Title: PRDM16 – Histone-lysine N-methyltransferase PRDM16, Homo sapiens

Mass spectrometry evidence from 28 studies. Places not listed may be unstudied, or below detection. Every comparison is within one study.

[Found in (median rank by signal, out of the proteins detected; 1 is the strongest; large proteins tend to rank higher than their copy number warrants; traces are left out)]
• brain organoids (Homo sapiens with Oropouche virus) [#370 of 5200 (1 study)]
• iPSC-derived retinal pigment epithelium [#2100 of 7600 (1 study)]
• KM12C cells [#2300 of 6800 (1 study)]
• KM12SM cells [#2500 of 6700 (1 study)]
• SW620 cells [#2500 of 6800 (1 study)]
• peripheral blood leukemia cells [#3400 of 5800 (1 study)]
• Flp-In T-REx 293 cells [#4500 of 8300 (1 study)]
• ARPE-19 cells [#4600 of 8300 (1 study)]
• HEK293T cells [#4000 of 5800 (3 studies, 2400 to 4100)]
• NCI-H660 cells [#5200 of 9500 (1 study)]
• retinal pigment epithelium [#4600 of 7100 (1 study)]
• HCT116 cells [#5200 of 8300 (1 study)]

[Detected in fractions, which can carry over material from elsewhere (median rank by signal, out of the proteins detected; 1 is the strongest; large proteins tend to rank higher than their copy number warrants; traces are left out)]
• RPE1 cells, chromatin [#800 of 4600 (1 study)]

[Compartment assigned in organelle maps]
• nucleus [HEK293 cells]

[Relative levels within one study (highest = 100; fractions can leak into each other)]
• ovary cancer cell lines 100, upper aerodigestive tract cancer cell lines 52, stomach cancer cell lines 45, pancreas cancer cell lines 37, down to thyroid cancer cells 14
• KARPAS-45 cells 100, ALL-SIL cells 97, BE-13 cells 71, P12-ICHIKAWA cells 71, down to NALM-16 cells 8

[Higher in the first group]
• human ASC/TERT1 adipose-derived mesenchymal stem cells carrying an empty vector; osteogenic induction for 14 days vs growth medium (day 0), mock control cells: 5.1× (n=3)
• primary human brain astrocytes cultured from healthy cortical tissue; SARS-CoV-2 infection vs mock: 1.5× (n=3)
• primary human brain astrocytes cultured from healthy cortical tissue; HIV-1 and SARS-CoV-2 co-infection vs mock: 1.4× (n=3)
• human Flp-In T-REx HEK293 cells inducibly expressing V5-FLAG-tagged GCase or empty vector; E326K GCase overexpression vs empty vector: 1.3× (n=2)
• hSYN1::dTomato-positive cells FACS-sorted from telencephalic organoids grown from human H9 dual reporter stem cells; day 120 vs day 40 in hSYN1::dTomato+ neurons: 1.7× (n=3)

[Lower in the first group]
• human HEK293T cells; MLN4924 vs DMSO in complete medium: 1.6× (n=4)
• early-stage non-small cell lung cancer tumours; squamous cell carcinoma vs adenocarcinoma: 1.9× (n=32)
• human PANC-1 pancreatic cancer cells; RMC-7977 (168 h) vs DMSO: 1.6× (n=3)
• human induced pluripotent stem cell-derived retinal pigment epithelium monolayers; 12 h after enzymatic dissociation vs undissociated monolayer: 2× (n=3)
• human induced pluripotent stem cell-derived retinal pigment epithelium monolayers; 48 h after enzymatic dissociation vs undissociated monolayer: 2× (n=3)

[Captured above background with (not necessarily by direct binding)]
• streptavidin pull-downs from human HEK293T cells transiently expressing BirA* fusion proteins; HDAC1-BirA* pull-down vs BirA*-NLS: quantified only in HDAC1 bait (n=3)
• streptavidin pull-downs from human HEK293T cells transiently expressing BirA* fusion proteins; BirA*-PHF21A pull-down vs BirA*-NLS: quantified only in PHF21A bait (n=3)
• streptavidin pull-downs of biotinylated proteins from human HEK293T cells; N-terminal BirA-PAX3-FOXO1 proximity labelling vs BirA alone: quantified only in N-BirA PAX3-FOXO1 (n=4)
• streptavidin pull-downs of biotinylated proteins from human HEK293T cells; C-terminal BirA-PAX3-FOXO1 proximity labelling vs BirA alone: quantified only in C-BirA PAX3-FOXO1 (n=4)
• streptavidin pull-downs of biotinylated proteins from human HEK293T cells expressing miniTurbo fusions; ZNF746 miniTurbo pull-down (DMSO) vs NLS-miniTurbo control: quantified only in ZNF746 DMSO (n=3)
• streptavidin pull-downs of biotinylated proteins from human RKO cells expressing TurboID-TRIM52 vs streptavidin pull-downs of biotinylated proteins from human RKO cells expressing TurboID-EGFP; TurboID-TRIM52 pull-down vs TurboID-EGFP pull-down, both with epoxomicin: 2.7× (n=3)

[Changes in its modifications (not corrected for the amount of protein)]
• K590 acetylation (Q9HAZ2): human HAP1 cells; catalytically inactive HDAC2 transgene vs wild type: 2.1× higher (n=3)
• K590 acetylation (Q9HAZ2): human HAP1 cells; HDAC3 knockout with catalytically inactive HDAC3 vs wild type: 1.5× higher (n=3)
• S475 phosphorylation (Q9HAZ2): human ML-1 cells; 10% serum (10 min) vs untreated: 13× higher (n=4)
• T464 phosphorylation (Q9HAZ2): human ML-1 cells; 10% serum (10 min) vs untreated: 60× higher (n=4)